HexCer 18:1;O3/20:0;O

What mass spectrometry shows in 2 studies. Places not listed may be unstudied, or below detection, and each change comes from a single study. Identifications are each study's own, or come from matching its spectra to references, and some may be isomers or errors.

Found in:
• aerial parts (Arabidopsis thaliana) | 1 study
• fruit (Fragaria x ananassa) | 1 study
• leaf (Lactuca sativa) | 1 study
• leaf (Ocimum basilicum) | 1 study
• aerial parts (Oryza sativa) | 1 study